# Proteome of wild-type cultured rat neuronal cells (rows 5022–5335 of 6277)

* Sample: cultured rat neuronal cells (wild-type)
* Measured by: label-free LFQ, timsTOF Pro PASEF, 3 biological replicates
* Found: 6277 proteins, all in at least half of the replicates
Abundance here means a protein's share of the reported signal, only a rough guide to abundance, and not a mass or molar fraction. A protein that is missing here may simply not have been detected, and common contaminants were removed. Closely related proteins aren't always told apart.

5022. Attractin (Atrn) [Q99J86] — 13 ppm
5023. Protein Dr1 (Dr1) [Q5XI68] — 13 ppm
5024. WD repeat domain 59 (Wdr59) [D3ZGZ9] — 13 ppm
5025. tRNA-yW synthesizing protein 5 (Tyw5) [D3ZY75] — 13 ppm
5026. Zinc finger protein 22 (Znf22) [Q9ERU2] — 13 ppm
5027. Phospholipid phosphatase 1 (Plpp1) [O08564] — 13 ppm
5028. DNA excision repair protein ERCC-6-like (Ercc6l) [D4A0G9] — 13 ppm
5029. Arf-GAP with GTPase, ANK repeat and PH domain-containing protein 1 (Agap1) [A0A0G2K847] — 13 ppm
5030. Ankyrin repeat and SAM domain-containing protein 1A (Anks1a) [D4AC12] — 13 ppm
5031. DNA-directed RNA polymerase (Polr3b) [D3ZV30] — 13 ppm
5032. Insulin-like growth factor 1 receptor (Igf1r) [P24062] — 13 ppm
5033. ALF transcription elongation factor 4 (Aff4) [D3ZSX2] — 13 ppm
5034. Nectin cell adhesion molecule 2 (Nectin2) [Q5FVC5] — 13 ppm
5035. BRCA1-associated protein (Brap) [M0RBY8] — 13 ppm
5036. long-chain-fatty-acid--CoA ligase (Slc27a3) [D3ZJA9] — 13 ppm
5037. Coiled-coil domain-containing protein 86 (Ccdc86) [Q5XIB5] — 13 ppm
5038. Palmitoyltransferase (Zdhhc6) [F1LQB4] — 13 ppm
5039. BBSome complex member BBS2 (Bbs2) [Q99MH9] — 13 ppm
5040. Failed axon connections homolog (Faxc) [D3ZAT9] — 13 ppm
5041. S-phase cyclin A-associated protein in the ER (Scaper) [F1LRM0] — 13 ppm
5042. Disintegrin and metalloproteinase domain-containing protein 17 (Adam17) [Q9Z1K9] — 13 ppm
5043. Hook microtubule-tethering protein 2 (Hook2) [E9PTX3] — 13 ppm
5044. Src kinase-associated phosphoprotein 2 (Skap2) [Q920G0] — 13 ppm
5045. Neuroguidin (Ngdn) [D3ZBL3] — 13 ppm
5046. AP complex subunit sigma (Ap4s1) [B0BN62] — 13 ppm
5047. RAB GTPase activating protein 1-like (Rabgap1l) [D3ZKH6] — 13 ppm
5048. Ena/VASP-like protein (Evl) [O08719] — 13 ppm
5049. Microtubule-associated tumor suppressor 1 homolog (Mtus1) [Q6IMY1] — 13 ppm
5050. Zinc finger FYVE domain-containing protein 1 (Zfyve1) [D4A3T4] — 13 ppm
5051. Manganese-dependent ADP-ribose/CDP-alcohol diphosphatase (Adprm) [Q5M886] — 13 ppm
5052. Alpha/beta hydrolase domain-containing protein 17B (Abhd17b) [Q6AY17] — 13 ppm
5053. RNA pseudouridine synthase domain containing 2 (Rpusd2) [D4ACD4] — 13 ppm
5054. Exportin-6 (Xpo6) [G3V858] — 13 ppm
5055. ER lumen protein-retaining receptor (Kdelr3) [F1LPB5] — 13 ppm
5056. Tmed8 [M0RAT6] — 13 ppm
5057. Receptor-type tyrosine-protein phosphatase R (Ptprr) [O08617] — 13 ppm
5058. Adenylate cyclase type 6 (Adcy6) [Q03343] — 13 ppm
5059. Diacylglycerol kinase alpha (Dgka) [P51556] — 13 ppm
5060. 1-acyl-sn-glycerol-3-phosphate acyltransferase (Agpat1) [Q6MG85] — 13 ppm
5061. Unconventional myosin-Ic (Myo1c) [Q63355] — 13 ppm
5062. Choline transporter-like protein 2 (Slc44a2) [B4F795] — 13 ppm
5063. Serine/threonine-protein phosphatase (Ppp3cc) [E2CWF1] — 13 ppm
5064. Ubiquitin-conjugating enzyme E2A (Ube2a) [A0A0G2K8F7] — 13 ppm
5065. Ndnl2 protein (Nsmce3) [Q4KM72] — 13 ppm
5066. Battenin (Cln3) [Q5XIH8] — 13 ppm
5067. Regulator of chromosome condensation 1 (Rcc1) [B1H227] — 13 ppm
5068. ASXL transcriptional regulator 1 (Asxl1) [A0A0G2JU33] — 13 ppm
5069. LOC288526 protein (Akap17a) [B2RYB9] — 13 ppm
5070. Zinc finger CCCH-type with G patch domain-containing protein (Zgpat) [Q5PPF5] — 13 ppm
5071. MAP/microtubule affinity-regulating kinase 3 (Mark3) [Q8VHF0] — 13 ppm
5072. Adenylate cyclase type 9 (Adcy9) [M0R5U4] — 13 ppm
5073. XK-related protein 7 (Xkr7) [Q5GH56] — 13 ppm
5074. Condensin-2 complex subunit D3 (Ncapd3) [Q3T1H0] — 13 ppm
5075. Serine/threonine-protein kinase 4 (Stk4) [D4A648] — 13 ppm
5076. SWI/SNF related, matrix associated, actin dependent regulator of chromatin, subfamily d, member 1 (Smarcd1) [D3ZBS9] — 13 ppm
5077. Band 4.1-like protein 5 (Epb41l5) [Q5FVG2] — 13 ppm
5078. TBC1 domain family, member 22a (Tbc1d22a) [D3Z994] — 13 ppm
5079. Ribonuclease P/MRP 38 subunit (Human) (Rpp38) [Q497C2] — 13 ppm
5080. Mediator complex subunit 12 (Med12) [D3ZDE6] — 13 ppm
5081. Microprocessor complex subunit DGCR8 (Dgcr8) [D4A2G4] — 13 ppm
5082. E3 ubiquitin-protein ligase MYCBP2 (Mycbp2) [A0A1W2Q616] — 13 ppm
5083. 1-acyl-sn-glycerol-3-phosphate acyltransferase (Agpat2) [D4AC45] — 13 ppm
5084. Nicotinamide/nicotinic acid mononucleotide adenylyltransferase 2 (Nmnat2) [Q0HA29] — 13 ppm
5085. NFX1-type zinc finger-containing protein 1 (Znfx1) [Q7TP99] — 13 ppm
5086. RNA-binding protein 33 (Rbm33) [D3ZTA8] — 12 ppm
5087. Nucleoporin 160 (Nup160) [D3ZBL6] — 12 ppm
5088. Dual specificity mitogen-activated protein kinase kinase 7 (Map2k7) [Q4KSH7] — 12 ppm
5089. Queuine tRNA-ribosyltransferase catalytic subunit 1 (Qtrt1) [Q4QR99] — 12 ppm
5090. Metallo-beta-lactamase domain-containing protein 1 (Mblac1) [Q6AYD1] — 12 ppm
5091. Nurim (Nrm) [Q6MG14] — 12 ppm
5092. Peptide-N(4)-(N-acetyl-beta-glucosaminyl)asparagine amidase (Ngly1) [Q5XI55] — 12 ppm
5093. Sodium-dependent neutral amino acid transporter SLC6A17 (Slc6a17) [P31662] — 12 ppm
5094. Complex I assembly factor TMEM126B, mitochondrial (Tmem126b) [B2RZD2] — 12 ppm
5095. Nusap1 protein (Nusap1) [B1WBZ5] — 12 ppm
5096. Double-stranded RNA-binding protein Staufen homolog 2 (Stau2) [Q68SB1] — 12 ppm
5097. Peroxisomal carnitine O-octanoyltransferase (Crot) [P11466] — 12 ppm
5098. Casein kinase I isoform gamma-1 (Csnk1g1) [Q62761] — 12 ppm
5099. Gamma-aminobutyric acid type B receptor subunit 1 (Gabbr1) [Q9Z0U4] — 12 ppm
5100. Fasciculation and elongation protein zeta-2 (Fez2) [P97578] — 12 ppm
5101. Tensin 1 (Tns1) [F1LN42] — 12 ppm
5102. Ubiquinone biosynthesis protein COQ4 homolog, mitochondrial (Coq4) [Q4FZU1] — 12 ppm
5103. Zinc finger, MIZ-type containing 1 (Zmiz1) [D4AE97] — 12 ppm
5104. 2-(3-amino-3-carboxypropyl)histidine synthase subunit 2 (Dph2) [Q568Y2] — 12 ppm
5105. Champ1 [B5DEG7] — 12 ppm
5106. DNA methyltransferase 1-associated protein 1 (Dmap1) [Q568Y6] — 12 ppm
5107. Bbs5 [B2RZ48] — 12 ppm
5108. Lysine-specific demethylase 4B (Kdm4b) [M0RB75] — 12 ppm
5109. F-box and leucine-rich repeat protein 18 (Fbxl18) [D3ZU50] — 12 ppm
5110. Tetratricopeptide repeat protein 19, mitochondrial (Ttc19) [D4A6D7] — 12 ppm
5111. alpha-1,2-Mannosidase (Man1c1) [D3Z979] — 12 ppm
5112. Actin related protein 8 (Actr8) [D3ZVT1] — 12 ppm
5113. Telomerase protein component 1 (Tep1) [O08653] — 12 ppm
5114. Transducin-like enhancer protein 4 (Tle4) [Q07141] — 12 ppm
5115. Beta-1,4-galactosyltransferase (B4galt5) [A0A0G2K3K5] — 12 ppm
5116. Fibronectin type III domain containing 3B (Fndc3b) [D4A0W7] — 12 ppm
5117. RAB6-interacting golgin (Gorab) [B1H222] — 12 ppm
5118. Protein bassoon (Bsn) [O88778] — 12 ppm
5119. C-Jun-amino-terminal kinase-interacting protein 1 (Mapk8ip1) [Q9R237] — 12 ppm
5120. Rhomboid-related protein 4 (Rhbdd1) [Q4V8F3] — 12 ppm
5121. Rmnd5a [D3ZWU9] — 12 ppm
5122. Mediator of RNA polymerase II transcription subunit 14 (Med14) [D4A020] — 12 ppm
5123. WD repeat domain 36 (Wdr36) [F1MA04] — 12 ppm
5124. E3 ubiquitin-protein ligase SH3RF1 (Sh3rf1) [Q71F54] — 12 ppm
5125. Phenylalanine--tRNA ligase, mitochondrial (Fars2) [Q6AYQ3] — 12 ppm
5126. Protein PAT1 homolog 1 (Patl1) [B5DF93] — 12 ppm
5127. RUN domain containing 1 (Rundc1) [F1LVT5] — 12 ppm
5128. Sodium/bile acid cotransporter 4 (Slc10a4) [Q5PT56] — 12 ppm
5129. Transmembrane and ubiquitin-like domain-containing protein 1 (Tmub1) [Q53AQ4] — 12 ppm
5130. AVL9 cell migration associated (Avl9) [D3ZVU6] — 12 ppm
5131. Thoc3 [B5DEY5] — 12 ppm
5132. Consortin, connexin sorting protein (Cnst) [D3ZKK3] — 12 ppm
5133. Mitochondrial fission regulator 1 (Mtfr1) [G3V9A7] — 12 ppm
5134. Marker of proliferation Ki-67 (Mki67) [D4A0Y6] — 12 ppm
5135. Calcium/calmodulin-dependent protein kinase type IV (Camk4) [P13234] — 12 ppm
5136. Potassium channel tetramerization domain containing 2 (Kctd2) [F1M5Q3] — 12 ppm
5137. Forkhead box O3 (Foxo3) [D3ZBQ1] — 12 ppm
5138. Histidine triad nucleotide binding protein 2 (Hint2) [D4AB01] — 12 ppm
5139. Gasdermin A (Gsdma) [D3ZA32] — 12 ppm
5140. SOS Ras/Rho guanine nucleotide exchange factor 2 (Sos2) [F1MAI3] — 12 ppm
5141. U3 small nucleolar RNA-associated protein 15 homolog (Utp15) [A2RRU3] — 12 ppm
5142. Shiftless antiviral inhibitor of ribosomal frameshifting protein homolog (Shfl) [Q5RJN4] — 12 ppm
5143. SUN domain-containing ossification factor (Suco) [Q710E6] — 12 ppm
5144. 26S proteasome non-ATPase regulatory subunit 4 (Psmd4) [Q9ESH1] — 12 ppm
5145. Protein FAN (Nsmaf) [Q7TSY5] — 12 ppm
5146. Homeobox-containing protein 1 (Hmbox1) [D3ZER1] — 12 ppm
5147. E3 ubiquitin-protein ligase HERC2 (Herc2) [A0A0G2JUC9] — 12 ppm
5148. WD repeat domain 33 (Wdr33) [F1LT09] — 12 ppm
5149. SAFB-like transcription modulator (Sltm) [A0A0G2K904] — 12 ppm
5150. Regulating synaptic membrane exocytosis protein 2 (Rims2) [Q9JIS1] — 12 ppm
5151. Protein DPCD (Dpcd) [Q6AYM4] — 12 ppm
5152. Golgi phosphoprotein 3-like (Golph3l) [Q66H74] — 12 ppm
5153. Transducin beta-like protein 3 (Tbl3) [Q5U2W5] — 12 ppm
5154. TATA-box binding protein associated factor 15 (Taf15) [B2RYG5] — 12 ppm
5155. Integrator complex subunit 10 (Ints10) [A0A0G2KA04] — 12 ppm
5156. Shpk [Q3MID4] — 12 ppm
5157. E3 ubiquitin-protein ligase RNF123 (Rnf123) [D3ZXK7] — 12 ppm
5158. RCG36947 (Rap2a) [Q78P65] — 12 ppm
5159. Mitochondrial import receptor subunit TOM40B (Tomm40l) [A4F267] — 12 ppm
5160. Serine/threonine-protein kinase D2 (Prkd2) [Q5XIS9] — 12 ppm
5161. DENN domain containing 6A (Dennd6a) [D4A544] — 12 ppm
5162. WW domain-binding protein 4 (Wbp4) [Q5HZF2] — 12 ppm
5163. Mitochondrial ribosomal protein L55 (Mrpl55) [D3ZF99] — 12 ppm
5164. Mediator of RNA polymerase II transcription subunit 18 (Med18) [B0BN39] — 12 ppm
5165. PDZ and LIM domain protein 7 (Pdlim7) [Q9Z1Z9] — 12 ppm
5166. Pola1 [A0A096MJL5] — 12 ppm
5167. Receptor protein-tyrosine kinase (Ephb2) [F1MAJ0] — 12 ppm
5168. non-specific serine/threonine protein kinase (Stk38l) [A4GW50] — 12 ppm
5169. POP1 homolog, ribonuclease P/MRP subunit (Pop1) [A0A0G2K4R5] — 12 ppm
5170. Similar to human chromosome 17 open reading frame 75 (C10h17orf75) [D3ZEJ9] — 12 ppm
5171. Acyl-coenzyme A thioesterase THEM4 (Them4) [Q566R0] — 12 ppm
5172. Fatty acid-binding protein, heart (Fabp3) [P07483] — 12 ppm
5173. Heparan sulfate 2-O-sulfotransferase 1 (Hs2st1) [G3V7N0] — 12 ppm
5174. Autophagy-related protein 13 (Atg13) [D3ZA45] — 12 ppm
5175. RNA polymerase III subunit D (Polr3d) [Q4FZS9] — 12 ppm
5176. Ribosomal RNA processing 1B (Rrp1b) [D3ZY39] — 12 ppm
5177. Receptor expression-enhancing protein 4 (Reep4) [Q4QQW1] — 12 ppm
5178. Protein FAM136A (Fam136a) [B0BN94] — 12 ppm
5179. Dynein light chain Tctex-type 3 (Dynlt3) [Q5XI90] — 11 ppm
5180. Signal transducer and activator of transcription 5A (Stat5a) [Q62771] — 11 ppm
5181. THO complex subunit 6 homolog (Thoc6) [Q6AY87] — 11 ppm
5182. Nuclear envelope pore membrane protein POM 121 (Pom121) [P52591] — 11 ppm
5183. Mitogen-activated protein kinase kinase kinase kinase (Map4k2) [D3ZXB1] — 11 ppm
5184. GTP-binding protein REM 2 (Rem2) [Q9WTY2] — 11 ppm
5185. DDB1- and CUL4-associated factor 6 (Dcaf6) [D4A8L4] — 11 ppm
5186. NADPH-dependent 3-demethoxyubiquinone 3-hydroxylase, mitochondrial (Coq7) [Q63619] — 11 ppm
5187. Alpha-mannosidase (Man2a2) [A0A0G2JWG1] — 11 ppm
5188. Phosphatidylinositol 3,4,5-trisphosphate-dependent Rac exchanger 2 protein (Prex2) [A0A0G2KA11] — 11 ppm
5189. Repulsive guidance molecule BMP co-receptor b (Rgmb) [M0RB24] — 11 ppm
5190. V-type proton ATPase subunit a (Tcirg1) [Q2I6B0] — 11 ppm
5191. E3 ubiquitin-protein ligase RNF34 (Rnf34) [Q6AYH3] — 11 ppm
5192. Calcipressin-1 (Rcan1) [Q6IN33] — 11 ppm
5193. Splicing factor Cactin (Cactin) [A1L014] — 11 ppm
5194. Zinc finger MYM-type containing 2 (Zmym2) [D4A3R6] — 11 ppm
5195. Probable RNA polymerase II nuclear localization protein SLC7A6OS (Slc7a6os) [G3V8N8] — 11 ppm
5196. Zinc finger protein with KRAB and SCAN domains 1 (Zkscan1) [Q4KLI1] — 11 ppm
5197. Caspase recruitment domain-containing protein 19 (Card19) [A0A0G2K7J6] — 11 ppm
5198. Probable ATP-dependent RNA helicase DDX27 (Ddx27) [B1H269] — 11 ppm
5199. CXXC-type zinc finger protein 1 (Cxxc1) [A1A5S2] — 11 ppm
5200. Peptide chain release factor 1-like, mitochondrial (Mtrf1l) [Q4V7E5] — 11 ppm
5201. Teneurin-2 (Tenm2) [Q9R1K2] — 11 ppm
5202. Xylulose kinase (Xylb) [Q3MIF4] — 11 ppm
5203. TBC1 domain family member 8B (Tbc1d8b) [A0A0G2K9M5] — 11 ppm
5204. Pyridine nucleotide-disulfide oxidoreductase domain-containing protein 2 (Pyroxd2) [Q68FT3] — 11 ppm
5205. Rapgef6 [D3ZTL8] — 11 ppm
5206. Polypeptide N-acetylgalactosaminyltransferase 10 (Galnt10) [Q925R7] — 11 ppm
5207. Protein phosphatase Slingshot homolog 3 (Ssh3) [Q5XIS1] — 11 ppm
5208. SUZ12 polycomb repressive complex 2 subunit (Suz12) [A0A0G2JV08] — 11 ppm
5209. Transmembrane protein 205 (Tmem205) [D3ZJZ0] — 11 ppm
5210. Spectrin beta chain (Sptb) [A0A140UHX6] — 11 ppm
5211. WW domain containing adaptor with coiled-coil (Wac) [F1LW69] — 11 ppm
5212. Gasdermin E (Gsdme) [F1MAG0] — 11 ppm
5213. PDZ binding kinase (Pbk) [A1L1J7] — 11 ppm
5214. Citron rho-interacting kinase (Cit) [E9PSL7] — 11 ppm
5215. Palmitoyltransferase (Zdhhc20) [E9PT74] — 11 ppm
5216. Kelch repeat and BTB domain containing 4 (Kbtbd4) [A0A0G2K102] — 11 ppm
5217. Folliculin (Flcn) [Q76JQ2] — 11 ppm
5218. AP-5 complex subunit beta-1 (Ap5b1) [D3ZVB0] — 11 ppm
5219. E3 ubiquitin-protein ligase MIB1 (Mib1) [D3ZUV2] — 11 ppm
5220. Coiled-coil domain containing 9 (Ccdc9) [M0RA86] — 11 ppm
5221. Cytoplasmic tRNA 2-thiolation protein 1 (Ctu1) [B1WBV0] — 11 ppm
5222. T-box transcription factor TBX20 (Tbx20) [A0A0G2KAH3] — 11 ppm
5223. Bifunctional apoptosis regulator (Bfar) [Q5PQN2] — 11 ppm
5224. PAB-dependent poly(A)-specific ribonuclease subunit PAN3 (Pan3) [D4ADM2] — 11 ppm
5225. Zinc finger protein 37 (Zfp37) [O88553] — 11 ppm
5226. D-ribitol-5-phosphate cytidylyltransferase (Crppa) [Q5S6T3] — 11 ppm
5227. IQ motif containing GTPase activating protein 3 (Iqgap3) [D3ZCS4] — 11 ppm
5228. TatD DNase domain containing 3 (Tatdn3) [M0R5U3] — 11 ppm
5229. WD repeat-containing protein 89 (Wdr89) [Q5FVP5] — 11 ppm
5230. tRNA splicing endonuclease subunit 15 (Tsen15) [D3ZFW1] — 11 ppm
5231. Epithelial discoidin domain-containing receptor 1 (Ddr1) [Q63474] — 11 ppm
5232. Protein FAM107B (Fam107b) [Q5U4F3] — 11 ppm
5233. Adiponectin l (C1ql1) [D3ZEN8] — 11 ppm
5234. 6-phosphofructo-2-kinase/fructose-2,6-bisphosphatase 4 (Pfkfb4) [P25114] — 11 ppm
5235. DDB1 and CUL4 associated factor 1 (Dcaf1) [D3ZKB7] — 11 ppm
5236. Thioredoxin reductase-like selenoprotein T (Selenot) [Q1H5H1] — 11 ppm
5237. Obscurin-like protein 1 (Obsl1) [D3ZZ80] — 11 ppm
5238. Pre-mRNA-splicing factor SLU7 (Slu7) [Q80ZG5] — 11 ppm
5239. Dual serine/threonine and tyrosine protein kinase (Dstyk) [Q6XUX2] — 11 ppm
5240. Neuralized-like protein 4 (Neurl4) [D4A198] — 11 ppm
5241. Ubiquitinyl hydrolase 1 (Usp3) [D4A4F6] — 11 ppm
5242. Family with sequence similarity 83, member H (Fam83h) [D3ZRK0] — 11 ppm
5243. DNA helicase B (Helb) [D4AAN8] — 11 ppm
5244. Phosphoglycerate mutase (Bpgm) [Q6P6G4] — 11 ppm
5245. Short transient receptor potential channel 3 (Trpc3) [Q9JMI9] — 11 ppm
5246. Leukocyte receptor cluster member 8 (Leng8) [D3ZX52] — 11 ppm
5247. Vacuolar protein sorting 13 homolog D (Vps13d) [A0A0G2JYD4] — 11 ppm
5248. Transmembrane protein 87B (Tmem87b) [D4A7B6] — 11 ppm
5249. Intraflagellar transport 27 (Ift27) [B4F765] — 11 ppm
5250. Protein-tyrosine-phosphatase (Ptprj) [E9PTB7] — 11 ppm
5251. Zinc finger CCCH type containing 7 A (Zc3h7a) [D3ZP12] — 11 ppm
5252. Hexosyltransferase (B3galt6) [D3ZQC1] — 11 ppm
5253. Mitochondrial glutathione transporter SLC25A40 (Slc25a40) [Q498U3] — 11 ppm
5254. Large ribosomal subunit protein mL51 (Mrpl51) [D3ZPE6] — 11 ppm
5255. Phosphatidylinositol-specific phospholipase C, X domain containing 3 (Plcxd3) [D4A1H2] — 11 ppm
5256. Spg20 protein (Spg20) [Q4FZR7] — 11 ppm
5257. RCC1 and BTB domain containing protein 1 (Rcbtb1) [A0A0G2JU79] — 11 ppm
5258. Single-strand selective monofunctional uracil-DNA glycosylase (Smug1) [Q811Q1] — 11 ppm
5259. NAC alpha domain containing (Nacad) [F1M6E5] — 11 ppm, seen in 2 of 3
5260. Transcription factor JunD (Jund) [P52909] — 11 ppm
5261. Calmodulin-lysine N-methyltransferase (Camkmt) [B0K012] — 11 ppm
5262. Bri3 binding protein (Bri3bp) [Q5U3Z5] — 11 ppm
5263. Phospholipase ABHD3 (Abhd3) [D4A3D4] — 11 ppm
5264. Ribosomal oxygenase 1 (Riox1) [D3ZU57] — 11 ppm
5265. Transcription factor EB (Tfeb) [Q4KLM8] — 11 ppm
5266. NOP14 nucleolar protein (Nop14) [A0A0G2K0Z9] — 11 ppm
5267. Sodium-dependent phosphate transporter 2 (Slc20a2) [Q63488] — 11 ppm
5268. Furin (Furin) [P23377] — 11 ppm
5269. Thumpd3 [D3ZSV7] — 11 ppm
5270. Pseudouridylate synthase RPUSD4, mitochondrial (Rpusd4) [Q4QQT0] — 11 ppm
5271. KH domain-containing, RNA-binding, signal transduction-associated protein 3 (Khdrbs3/Khdrbs2) [Q9JLP1] — 11 ppm
5272. Solute carrier family 35 member F6 (Slc35f6) [Q5RKH7] — 11 ppm
5273. Methionine-R-sulfoxide reductase B2, mitochondrial (Msrb2) [Q4FZX5] — 11 ppm
5274. Translation initiation factor IF-3, mitochondrial (Mtif3) [B0BNE9] — 11 ppm
5275. Rad21 [Q4KLH7] — 11 ppm
5276. Mothers against decapentaplegic homolog 9 (Smad9) [O54835] — 11 ppm
5277. Cholesterol transporter ABCA5 (Abca5) [Q8CF82] — 11 ppm
5278. Kinesin-like protein KIFC1 (Kifc1) [Q5XI63] — 11 ppm
5279. Tetratricopeptide repeat protein 39B (Ttc39b) [D3ZC96] — 11 ppm
5280. Surfeit 6 (Surf6) [Q5BJZ4] — 11 ppm
5281. Phosphatidylinositol 4-phosphate 5-kinase type-1 gamma (Pip5k1c) [Q5I6B8] — 11 ppm
5282. DCC-interacting protein 13-beta (Appl2) [B4F779] — 11 ppm
5283. Friend virus susceptibility 1 (Fv1) [F1LMA5] — 11 ppm
5284. PNMA family member 8B (Pnma8b) [D3ZQN3] — 11 ppm
5285. Cytospin-A (Specc1l) [Q2KN99] — 11 ppm
5286. Ttc13 protein (Ttc13) [Q3KR69] — 11 ppm
5287. Tyw1 [B5DF48] — 11 ppm
5288. Intraflagellar transport protein 56 (Ift56) [Q5U2N8] — 11 ppm
5289. Centrosomal protein of 97 kDa (Cep97) [D4AC95] — 11 ppm
5290. GRC5 (Phf2) [A0A0G2KAI2] — 11 ppm
5291. DNA fragmentation factor subunit alpha (Dffa) [Q498U6] — 10 ppm
5292. RNA polymerase II-associated protein 1 (Rpap1) [Q3T1I9] — 10 ppm
5293. Echinoderm microtubule-associated protein-like 5 (Eml5) [Q6ED65] — 10 ppm
5294. Kinesin-like protein (Kif26a) [D3ZUT0] — 10 ppm
5295. Probable ATP-dependent RNA helicase DHX35 (Dhx35) [D4AEG5] — 10 ppm
5296. WD repeat-containing protein 35 (Wdr35) [A6N6J5] — 10 ppm
5297. Mitochondrial import receptor subunit TOM22 homolog (Tomm22) [Q75Q41] — 10 ppm
5298. RUN and FYVE domain containing 2 (Rufy2) [D3ZSW9] — 10 ppm
5299. Protein archease (Zbtb8os) [M0R5Y9] — 10 ppm
5300. Cilia- and flagella-associated protein 410 (Cfap410) [Q5RKG5] — 10 ppm
5301. Interferon regulatory factor 9 (Irf9) [Q68FP4] — 10 ppm
5302. Tenascin-R (Tnr) [Q05546] — 10 ppm
5303. DNA 5'-3' helicase (Ercc2) [D3ZEG9] — 10 ppm, seen in 2 of 3
5304. Bridging integrator 3 (Bin3) [Q68FW8] — 10 ppm
5305. Glycerol kinase (Gk) [Q63060] — 10 ppm
5306. Mitochondrial coenzyme A transporter SLC25A42 (Slc25a42) [P0C546] — 10 ppm
5307. Serine/threonine-protein kinase 25 (Stk25) [Q6V9V9] — 10 ppm
5308. non-specific serine/threonine protein kinase (Rps6ka5) [A0A0G2K366] — 10 ppm
5309. Complement C4 (C4) [P08649] — 10 ppm
5310. Inositol-trisphosphate 3-kinase C (Itpkc) [Q80ZG2] — 10 ppm
5311. Sodium-dependent phosphate transporter 1 (Slc20a1) [Q9JJP0] — 10 ppm
5312. Nucleoside diphosphate kinase homolog 7 (Nme7) [Q9QXL7] — 10 ppm
5313. Serine/arginine-rich splicing factor 9 (Srsf9) [Q5PPI1] — 10 ppm
5314. Hook microtubule-tethering protein 1 (Hook1) [D3ZB48] — 10 ppm
5315. Pre-mRNA-splicing regulator WTAP (Wtap) [D3ZPY0] — 10 ppm
5316. DNA replication complex GINS protein SLD5 (Gins4) [Q499W2] — 10 ppm
5317. MHC class I protein (RT1-CE5) [Q861Q0] — 10 ppm
5318. Serine/threonine-protein kinase 11-interacting protein (Stk11ip) [A0A0G2K9H2] — 10 ppm
5319. 5-cytosine rRNA methyltransferase NSUN4 (Nsun4) [D4A099] — 10 ppm
5320. AP-5 complex subunit mu-1 (Ap5m1) [Q499N2] — 10 ppm
5321. HAUS augmin-like complex subunit 8 (Haus8) [Q5BK57] — 10 ppm
5322. AP-4 complex subunit epsilon (Ap4e1) [D3ZX21] — 10 ppm
5323. Tetraspanin (Tspan14) [D4A0Z1] — 10 ppm
5324. Ribosomal RNA-processing protein 40 (Exosc3) [D3ZT51] — 10 ppm
5325. Snurportin-1 (Snupn) [Q68FP5] — 10 ppm
5326. Intracellular hyaluronan-binding protein 4 (Habp4) [A1L1K8] — 10 ppm
5327. Nat9 [B0BN73] — 10 ppm
5328. C-type lectin domain containing 16A (Clec16a) [A0A0G2KA14] — 10 ppm
5329. Syndecan-4 (Sdc4) [P34901] — 10 ppm
5330. Adenylyltransferase and sulfurtransferase MOCS3 (Mocs3) [D4A8L5] — 10 ppm
5331. 3-hydroxy-3-methylglutaryl-coenzyme A reductase (Hmgcr) [P51639] — 10 ppm
5332. ADP-ribosylation factor-like protein 5A (Arl5a) [P51646] — 10 ppm
5333. Fibp protein (Fibp) [Q6P775] — 10 ppm
5334. Rho guanine nucleotide exchange factor 25 (Arhgef25) [Q6P720] — 10 ppm
5335. Par-6 family cell polarity regulator beta (Pard6b) [D4A2F2] — 10 ppm